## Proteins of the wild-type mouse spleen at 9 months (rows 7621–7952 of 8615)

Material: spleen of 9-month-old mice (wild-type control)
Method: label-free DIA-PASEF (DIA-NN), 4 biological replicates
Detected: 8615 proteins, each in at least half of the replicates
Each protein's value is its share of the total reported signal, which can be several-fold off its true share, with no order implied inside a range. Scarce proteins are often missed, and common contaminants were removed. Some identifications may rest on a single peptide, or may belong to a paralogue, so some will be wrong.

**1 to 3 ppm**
1110065P20Rik (RIKEN cDNA 1110065P20 gene)
1700025G04Rik (Proliferation-inducing protein 13)
A0A978W7D0 (Anti-V3 immunglobulin heavy chain)
Abl1 (Tyrosine-protein kinase ABL1)
Afap1 (Actin filament-associated protein 1)
Ahr (Aryl hydrocarbon receptor)
Akap5 (A-kinase anchor protein 5)
Aktip (AKT-interacting protein)
Alpk2 (Alpha-protein kinase 2)
Ankib1 (Ankyrin repeat and IBR domain-containing protein 1)
Ankrd11 (Ankyrin repeat domain-containing protein 11)
Ankrd52 (Serine/threonine-protein phosphatase 6 regulatory ankyrin repeat subunit C)
Anxa9 (Annexin A9)
Ap4b1 (AP-4 complex subunit beta-1)
Apoc2 (Apolipoprotein C-II)
Arfip2 (Arfaptin-2)
Arl14ep (ARL14 effector protein)
Arl15 (ADP-ribosylation factor-like protein 15)
Armh3 (Armadillo-like helical domain-containing protein 3)
Art2b (T-cell ecto-ADP-ribosyltransferase 2)
Asxl2 (Putative Polycomb group protein ASXL2)
Atg4a (Cysteine protease ATG4A)
Atn1 (Atrophin-1)
Atp4a (Potassium-transporting ATPase alpha chain 1)
Banp (Protein BANP)
Bbx (HMG box transcription factor BBX)
Bend5 (BEN domain-containing protein 5)
Bin3 (Bridging integrator 3)
Birc5 (Baculoviral IAP repeat-containing protein 5)
Bmp1 (Bone morphogenetic protein 1)
Bpnt2 (Golgi-resident adenosine 3',5'-bisphosphate 3'-phosphatase)
Brf1 (Transcription factor IIIB 90 kDa subunit)
Camkmt (Calmodulin-lysine N-methyltransferase)
Card6 (Caspase recruitment domain family, member 6)
Castor1 (Cytosolic arginine sensor for mTORC1 subunit 1)
Ccdc28a (Coiled-coil domain containing 28A)
Cct6b (T-complex protein 1 subunit zeta-2)
Cd274 (Programmed cell death 1 ligand 1)
Cdr2l (Cerebellar degeneration-related protein 2-like)
Cdt1 (DNA replication factor Cdt1)
Cdyl2 (Chromodomain Y-like protein 2)
Cenpf (Centromere protein F)
Cenph (Centromere protein H)
Cep41 (Centrosomal protein of 41 kDa)
Cep57 (Centrosomal protein of 57 kDa)
Cep97 (Centrosomal protein of 97 kDa)
Ces1b (Carboxylic ester hydrolase)
Chchd7 (Coiled-coil-helix-coiled-coil-helix domain-containing protein 7)
Chfr (E3 ubiquitin-protein ligase CHFR)
Chl1 (Neural cell adhesion molecule L1-like protein)
Chst14 (Carbohydrate sulfotransferase 14)
Cit (Citron Rho-interacting kinase)
Ckap2 (Cytoskeleton-associated protein 2)
Clec4a (C-type lectin domain family 4 member A)
Cmc1 (COX assembly mitochondrial protein homolog)
Cntrl (Centriolin)
Coil (Coilin)
Cpsf4 (Cleavage and polyadenylation specificity factor subunit 4)
Cpxm1 (Probable carboxypeptidase X1)
Cpxm2 (Inactive carboxypeptidase-like protein X2)
Crbn (Protein cereblon)
Crebrf (CREB3 regulatory factor)
Csgalnact2 (Chondroitin sulfate N-acetylgalactosaminyltransferase 2)
Ctdnep1 (CTD nuclear envelope phosphatase 1)
Ctif (CBP80/20-dependent translation initiation factor)
Ctnna2 (Catenin alpha-2)
Cyb5d2 (Neuferricin)
Dapk1 (Death-associated protein kinase 1)
Dbndd2 (Dysbindin domain-containing protein 2)
Dennd5a (DENN domain-containing protein 5A)
Desi1 (Desumoylating isopeptidase 1)
Dmac2 (Distal membrane-arm assembly complex protein 2)
Dmpk (Myotonin-protein kinase)
Dnajb14 (DnaJ homolog subfamily B member 14)
Dock3 (Dedicator of cytokinesis protein 3)
Dscaml1 (Cell adhesion molecule DSCAML1)
Dse (Dermatan-sulfate epimerase)
Dtnb (Dystrobrevin beta)
Dusp22 (Dual specificity protein phosphatase 22)
Dusp28 (Dual specificity phosphatase 28)
Dvl3 (Segment polarity protein dishevelled homolog DVL-3)
Eapp (E2F-associated phosphoprotein)
Ebag9 (Receptor-binding cancer antigen expressed on SiSo cells)
Eeig1 (Early estrogen-induced gene 1 protein)
Elf2 (ETS-related transcription factor Elf-2)
Epm2a (Laforin)
Ercc1 (DNA excision repair protein ERCC-1)
Ezh1 (Histone-lysine N-methyltransferase EZH1)
Fam118b (Protein FAM118B)
Fam120b (Constitutive coactivator of peroxisome proliferator-activated receptor gamma)
Fam193a (Protein FAM193A)
Fam3a (Protein FAM3A)
Fam76a (Protein FAM76A)
Fas (Tumor necrosis factor receptor superfamily member 6)
Fbxw11 (F-box/WD repeat-containing protein 11)
Fbxw5 (F-box/WD repeat-containing protein 5)
Fcrl1 (Fc receptor-like protein 1)
Ftsj1 (tRNA (cytidine(32)/guanosine(34)-2'-O)-methyltransferase)
Fut11 (GDP-fucose protein O-fucosyltransferase 4)
Fzd7 (Frizzled-7)
Ggta1 (N-acetyllactosaminide alpha-1,3-galactosyltransferase)
Ghdc (GH3 domain-containing protein)
Glb1l (Beta-galactosidase-1-like protein)
Gm49368 (Large ribosomal subunit protein uL29)
Gnptg (N-acetylglucosamine-1-phosphotransferase subunit gamma)
Gpr89 (Golgi pH regulator)
Gpx8 (Probable glutathione peroxidase 8)
Gsap (Gamma-secretase-activating protein)
Hcfc2 (Host cell factor 2)
Herpud1 (Homocysteine-responsive endoplasmic reticulum-resident ubiquitin-like domain member 1 protein)
Hivep2 (Transcription factor HIVEP2)
Hmcn1 (Hemicentin-1)
Ier3ip1 (Immediate early response 3-interacting protein 1)
Ift20 (Intraflagellar transport protein 20 homolog)
Ighv1-76 (Immunoglobulin heavy variable 1-76)
Ighv1-77 (Immunoglobulin heavy variable 1-77)
Ighv9-3 (Immunoglobulin heavy variable V9-3)
Igkv6-29 (Immunoglobulin kappa chain variable 6-29)
Igkv8-27 (Immunoglobulin kappa chain variable 8-27)
Ikbke (Inhibitor of nuclear factor kappa-B kinase subunit epsilon)
Il18bp (Interleukin-18-binding protein)
Ints15 (Integrator complex subunit 15)
Itpkc (Inositol-trisphosphate 3-kinase C)
Jam2 (Junctional adhesion molecule B)
Jmjd7 (Bifunctional peptidase and (3S)-lysyl hydroxylase Jmjd7)
Josd2 (Josephin-2)
Jtb (Protein JTB)
Kct2 (Keratinocyte-associated transmembrane protein 2)
Kctd5 (BTB/POZ domain-containing protein KCTD5)
Kdelr1 (ER lumen protein-retaining receptor 1)
Kdm3a (Lysine-specific demethylase 3A)
Kdm5a (Lysine-specific demethylase 5A)
Kif16b (Kinesin-like protein KIF16B)
Kif21b (Kinesin-like protein KIF21B)
Kif23 (Kinesin-like protein KIF23)
Klf1 (Kruppel-like transcription factor 1 (erythroid))
Klhl14 (Kelch-like protein 14)
Klhl25 (Kelch-like protein 25)
Kptn (KICSTOR complex protein kaptin)
Lad1 (Ladinin-1)
Lat (Linker for activation of T-cells family member 1)
Lcor (Ligand dependent nuclear receptor corepressor)
Ldb1 (LIM domain-binding protein 1)
Lipc (Hepatic triacylglycerol lipase)
Lpar1 (Lysophosphatidic acid receptor 1)
Lrrc8d (Volume-regulated anion channel subunit LRRC8D)
Lst1 (Leukocyte-specific transcript 1 protein)
Lysmd2 (LysM and putative peptidoglycan-binding domain-containing protein 2)
Mafb (Transcription factor MafB)
Mafk (Transcription factor MafK)
Malsu1 (Mitochondrial assembly of ribosomal large subunit protein 1)
Man2a2 (Alpha-mannosidase 2x)
Manbal (Protein MANBAL)
Map2 (Microtubule-associated protein 2)
Map3k4 (Mitogen-activated protein kinase kinase kinase 4)
Med25 (Mediator of RNA polymerase II transcription subunit 25)
Melk (Maternal embryonic leucine zipper kinase)
Mettl17 (Ribosome assembly protein METTL17, mitochondrial)
Mfsd3 (Major facilitator superfamily domain-containing protein 3)
Mga (MAX gene-associated protein)
Mgl2 (Macrophage galactose N-acetyl-galactosamine specific lectin 2)
Mgme1 (Mitochondrial genome maintenance exonuclease 1)
Mgrn1 (E3 ubiquitin-protein ligase MGRN1)
Mmgt1 (ER membrane protein complex subunit 5)
Mpl (Thrombopoietin receptor)
Mrm1 (rRNA methyltransferase 1, mitochondrial)
Mrpl51 (Large ribosomal subunit protein mL51)
Mrps36 (Mitochondrial ribosomal protein S36)
Msh5 (MutS protein homolog 5)
Mtcl2 (Microtubule cross-linking factor 2)
Mtf1 (Metal regulatory transcription factor 1)
Mtss2 (Protein MTSS 2)
Mup18/Mup6/Mup11 (Major urinary protein 18)
Mup7 (Major urinary protein 7)
Myo10 (Unconventional myosin-X)
Mzt2 (Mitotic-spindle organizing protein 2)
N4bp2l2 (NEDD4-binding protein 2-like 2)
Naa40 (N-alpha-acetyltransferase 40)
Naa80 (N-alpha-acetyltransferase 80)
Nav2 (Neuron navigator 2)
Ncaph2 (Condensin-2 complex subunit H2)
Ncoa1 (Nuclear receptor coactivator 1)
Nemp2 (Nuclear envelope integral membrane protein 2)
Ngrn (Neugrin)
Nkain4 (Sodium/potassium-transporting ATPase subunit beta-1-interacting protein 4)
Nme7 (Nucleoside diphosphate kinase homolog 7)
Nova2 (RNA-binding protein Nova-2)
Nrde2 (Nuclear exosome regulator NRDE2)
Ogfod2 (2-oxoglutarate and iron-dependent oxygenase domain-containing protein 2)
Olfm4 (Olfactomedin-4)
Orc4 (Origin recognition complex subunit 4)
Osbp2 (Oxysterol-binding protein 2)
P01741 (Ig heavy chain V region)
Pabir1 (P2R1A-PPP2R2A-interacting phosphatase regulator 1)
Parp16 (Protein mono-ADP-ribosyltransferase PARP16)
Pbk (Lymphokine-activated killer T-cell-originated protein kinase)
Pcolce (Procollagen C-endopeptidase enhancer 1)
Pdrg1 (p53 and DNA damage-regulated protein 1)
Pex12 (Peroxisome assembly protein 12)
Phf11 (PHD finger protein 11)
Phka1 (Phosphorylase b kinase regulatory subunit alpha, skeletal muscle isoform)
Piezo1 (Piezo-type mechanosensitive ion channel component 1)
Pigo (GPI ethanolamine phosphate transferase 3, catalytic subunit)
Pik3ip1 (Phosphoinositide-3-kinase-interacting protein 1)
Pip5k1a (Phosphatidylinositol 4-phosphate 5-kinase type-1 alpha)
Plcl1 (Inactive phospholipase C-like protein 1)
Plekha1 (Pleckstrin homology domain-containing family A member 1)
Plscr4 (Phospholipid scramblase 4)
Plxdc1 (Plexin domain-containing protein 1)
Pnkd (Probable thioesterase PNKD)
Poc5 (Centrosomal protein POC5)
Polr3e (DNA-directed RNA polymerase III subunit RPC5)
Polr3h (DNA-directed RNA polymerase III subunit RPC8)
Pou2f1 (POU domain, class 2, transcription factor 1)
Prg4 (Proteoglycan 4)
Prkci (Protein kinase C iota type)
Prkd1 (Serine/threonine-protein kinase D1)
Proser2 (Proline and serine-rich protein 2)
Pygo2 (Pygopus 2)
Q8C2M4 (Leucine-rich repeat and calponin homology domain-containing protein 4)
Q8C5X4 (D-isomer specific 2-hydroxyacid dehydrogenase NAD-binding domain-containing protein)
Q8C6Y2 (Amino acid permease/ SLC12A domain-containing protein)
Q9CWS5 (Globin domain-containing protein)
Racgap1 (Rac GTPase-activating protein 1)
Rasgrf1 (Ras-specific guanine nucleotide-releasing factor 1)
Rbm43 (RNA-binding protein 43)
Rbms2 (RNA-binding motif, single-stranded-interacting protein 2)
Rc3h1 (Roquin-1)
Rcan1 (Calcipressin-1)
Rcbtb1 (RCC1 and BTB domain-containing protein 1)
Rdh9 (Cis-retinol/androgen dehydrogenase type 3)
Resf1 (Retroelement silencing factor 1)
Retreg1 (Reticulophagy regulator 1)
Rgl2 (Ral guanine nucleotide dissociation stimulator-like 2)
Rgsl1 (RGS domain-containing protein)
Rlim (E3 ubiquitin-protein ligase RLIM)
Rnaseh1 (Ribonuclease H1)
Rnf135 (E3 ubiquitin-protein ligase RNF135)
Rnf216 (E3 ubiquitin-protein ligase RNF216)
Rpusd3 (Mitochondrial mRNA pseudouridine synthase Rpusd3)
Rufy2 (RUN and FYVE domain-containing protein 2)
Rusc1 (AP-4 complex accessory subunit RUSC1)
Sav1 (Protein salvador homolog 1)
Scai (Protein SCAI)
Scap (Sterol regulatory element-binding protein cleavage-activating protein)
Scoc (Short coiled-coil protein)
Secisbp2 (Selenocysteine insertion sequence-binding protein 2)
Sema4a (Semaphorin-4A)
Sema4c (Semaphorin-4C)
Sft2d2 (Vesicle transport protein SFT2B)
Sh3bp5 (SH3 domain-binding protein 5)
Shprh (E3 ubiquitin-protein ligase SHPRH)
Sirpb1a (Tyrosine-protein phosphatase non-receptor type substrate 1)
Ski (Ski oncogene)
Slc20a2 (Sodium-dependent phosphate transporter 2)
Slc25a44 (Solute carrier family 25 member 44)
Slc2a6 (Solute carrier family 2, facilitated glucose transporter member 6)
Slc30a5 (Proton-coupled zinc antiporter SLC30A5)
Slc31a1 (High affinity copper uptake protein 1)
Slc35a3 (UDP-N-acetylglucosamine transporter)
Slc38a7 (Sodium-coupled neutral amino acid transporter 7)
Slc39a14 (Metal cation symporter ZIP14)
Smim26 (Gene model 561, (NCBI))
Smpdl3b (Acid sphingomyelinase-like phosphodiesterase 3b)
Snrk (SNF-related serine/threonine-protein kinase)
Spata13 (Spermatogenesis-associated protein 13)
Sppl2b (Signal peptide peptidase-like 2B)
Srd5a3 (Polyprenal reductase)
St7l (Suppressor of tumorigenicity 7 protein-like)
Stard3 (StAR-related lipid transfer protein 3)
Stfa1 (Stefin-1)
Ston2 (Stonin-2)
Svip (Small VCP/p97-interacting protein)
Syn1 (Synapsin-1)
Tango6 (Transport and Golgi organization protein 6 homolog)
Tbc1d23 (TBC1 domain family member 23)
Tdrkh (Tudor and KH domain-containing protein)
Tent4b (Terminal nucleotidyltransferase 4B)
Terf1 (Telomeric repeat-binding factor 1)
Tfpi (Tissue factor pathway inhibitor)
Thap12 (52 kDa repressor of the inhibitor of the protein kinase)
Tjap1 (Tight junction-associated protein 1)
Tlcd4 (TLC domain-containing protein 4)
Tlr13 (Toll-like receptor 13)
Tmbim1 (Protein lifeguard 3)
Tmc8 (Transmembrane channel-like protein 8)
Tmem106a (Transmembrane protein 106A)
Tmem147 (BOS complex subunit TMEM147)
Tmem175 (Endosomal/lysosomal proton channel TMEM175)
Tmem181a (Transmembrane protein 181A)
Tmem35b (Transmembrane protein 35B)
Tmem59 (Transmembrane protein 59)
Tmem62 (Transmembrane protein 62)
Tmem69 (Transmembrane protein 69)
Tmem87b (Transmembrane protein 87B)
Tmem97 (Sigma intracellular receptor 2)
Tnfrsf21 (Tumor necrosis factor receptor superfamily member 21)
Tpst2 (Protein-tyrosine sulfotransferase 2)
Trio (Triple functional domain protein)
Trub1 (Pseudouridylate synthase TRUB1)
Trub2 (Pseudouridylate synthase TRUB2, mitochondrial)
Tsen15 (tRNA-splicing endonuclease subunit Sen15)
Tspan6 (Tetraspanin-6)
Tspyl1 (Testis-specific Y-encoded-like protein 1)
Ttc13 (Tetratricopeptide repeat domain 13)
Ttl (Tubulin--tyrosine ligase)
Ttyh2 (Protein tweety homolog 2)
Tubal3 (Tubulin alpha chain-like 3)
Tusc1 (Tumor suppressor candidate gene 1 protein homolog)
Twsg1 (Twisted gastrulation protein homolog 1)
Tyrobp (TYRO protein tyrosine kinase-binding protein)
Ubtd1 (Ubiquitin domain-containing protein 1)
Usp38 (Ubiquitin carboxyl-terminal hydrolase 38)
Vamp2 (Vesicle-associated membrane protein 2)
Wdr47 (WD repeat-containing protein 47)
Wdr53 (WD repeat-containing protein 53)
Wipi1 (WD repeat domain phosphoinositide-interacting protein 1)
Yeats2 (YEATS domain-containing protein 2)
Yrdc (Threonylcarbamoyl-AMP synthase)
Zbtb11 (Zinc finger and BTB domain-containing protein 11)
Zbtb14 (Zinc finger and BTB domain-containing protein 14)
Zc3h6 (Zinc finger CCCH domain-containing protein 6)
Zcchc17 (Zinc finger CCHC domain-containing protein 17)
Zcchc24 (Zinc finger CCHC domain-containing protein 24)
Zfp646 (Zinc finger protein 646)
Zfp91 (E3 ubiquitin-protein ligase ZFP91)
Zftraf1 (Zinc finger TRAF-type-containing protein 1)
Zgrf1 (5'-3' DNA helicase ZGRF1)
Znf131 (Zinc finger protein 131)
Znf219 (Zinc finger protein 219)
Znf511 (Zinc finger protein 511)
Znf687 (Zinc finger protein 687)